ADP-ribose pyrophosphatase, mitochondrial (Nudt9) in Rattus norvegicus [Q5XIG0]

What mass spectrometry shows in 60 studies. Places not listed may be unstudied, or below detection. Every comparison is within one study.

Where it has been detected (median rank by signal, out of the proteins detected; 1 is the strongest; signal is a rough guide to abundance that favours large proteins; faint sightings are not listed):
spermatids  no. 500 of 4200 (1 study)
spermatocytes  no. 600 of 4300 (1 study)
lateral septum  no. 1200 of 3800 (1 study)
testis  no. 1200 of 3000 (4 studies, 880 to 1500)
Sertoli cells  no. 1600 of 4400 (1 study)
spinal cord  no. 1800 of 5500 (4 studies, 1100 to 3100)
frontal cortex  no. 1900 of 5800 (2 studies, 1400 to 2400)
visual cortex  no. 1100 of 1900 (1 study)
cortical neurons  no. 1800 of 4700 (1 study)
cerebellum molecular layer  no. 1900 of 5100 (1 study)
medial amygdala  no. 1900 of 4500 (1 study)
lung  no. 2300 of 6400 (2 studies, 1800 to 2900)
hippocampus  no. 2100 of 4800 (7 studies, 1400 to 3600)
kidney tubules  no. 2400 of 5900 (1 study)
cerebellar white matter  no. 2200 of 4900 (1 study)
neurointermediate lobe of pituitary  no. 2700 of 7400 (2 studies, 2600 to 2900)
RCS cells  no. 1900 of 3400 (1 study)
spleen  no. 1700 of 2600 (1 study)
trigeminal ganglion  no. 2300 of 4800 (1 study)
cardiomyocytes  no. 2300 of 4700 (2 studies, 1800 to 2800)
NR8383 cells  no. 2600 of 6000 (1 study)
bone marrow mesenchymal stromal cells  no. 2900 of 7300 (1 study)
atrial cardiomyocytes  no. 2300 of 4400 (1 study)
liver  no. 2100 of 3700 (7 studies, 1600 to 2500)
glomerulus  no. 2800 of 6200 (1 study)
kidney  no. 2800 of 6200 (4 studies, 1700 to 3600)
right atrium  no. 2800 of 5700 (1 study)
brain  no. 2100 of 3200 (5 studies, 1600 to 2200)
left atrium  no. 2800 of 5600 (1 study)
heart  no. 2500 of 4500 (6 studies, 2000 to 2800)
left ventricle  no. 2700 of 5400 (1 study)
right ventricle  no. 2700 of 5300 (1 study)
oligodendrocyte precursor cells  no. 2200 of 3400 (1 study)
medial prefrontal cortex  no. 2600 of 4500 (1 study)
heart left ventricle  no. 2300 of 3400 (3 studies, 1600 to 2400)
nucleus accumbens  no. 3100 of 5900 (2 studies, 2600 to 3600)
INS-1E cells  no. 4100 of 10000 (1 study)
INS-1 cells  no. 3000 of 5000 (1 study)
heart primordium  no. 3700 of 7200 (1 study)
primitive heart tube  no. 3700 of 7100 (1 study)
cultured neuronal cells  no. 4300 of 6300 (1 study)

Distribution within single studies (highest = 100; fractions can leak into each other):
testis 100, brain 38, skeletal muscle 33, liver 27, down to lung 20
testis 100, skeletal muscle 41, kidney 24, lung 20
fractions of INS-1E cells: cytoplasm 100, whole 56, membranes 32, nucleus 12

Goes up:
angiotumoroid (tumor cells plus microvascular fragments) vs microvascular fragment spheroid, in angiotumoroids of primary rat breast tumor cells co-cultured with adipose-derived microvascular fragments in low-attachment culture vs spheroids of rat adipose-derived microvascular fragments grown in low-attachment culture: 1.7-fold (n=4)
7-day myotubes vs undifferentiated myoblasts, in membrane-enriched fraction of rat L6 myoblast cell line differentiated into myotubes: 1.4-fold (n=3)

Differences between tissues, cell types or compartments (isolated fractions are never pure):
membrane fraction vs total lysate, in Rattus norvegicus INS-1E cells: 1.9-fold lower (n=3)
nucleus vs total lysate, in Rattus norvegicus INS-1E cells: 4.9-fold lower (n=3)
testis vs liver, both fresh frozen, in Rattus norvegicus: 5.1-fold higher (n=4)
testis vs kidney, in Rattus norvegicus: 4.2-fold higher (n=4)